# ERO1B Uncharacterized protein, Gallus gallus

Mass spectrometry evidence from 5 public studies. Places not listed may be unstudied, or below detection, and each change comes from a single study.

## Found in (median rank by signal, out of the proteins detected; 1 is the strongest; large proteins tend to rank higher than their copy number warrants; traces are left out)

- bursa of Fabricius (Gallus gallus with Reticuloendotheliosis virus): no. 1500 of 5600 (1 study)
- brain: no. 2500 of 6300 (1 study)
- liver: no. 2400 of 5300 (1 study)
- chondrogenic micromass culture: no. 3500 of 5900 (1 study)

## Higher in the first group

- chondrogenic micromass cultures from chicken embryonic limb bud chondroprogenitor cells; day 15 vs day 1 of chondrogenic culture: 2.2-fold (n=3)

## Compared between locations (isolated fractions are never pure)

- Gallus gallus embryo cells; migrasomes (collagen) vs cell body: 2.1-fold higher (n=3)
- Gallus gallus embryo cells; migrasomes (trypsin) vs cell body: 2-fold higher (n=2)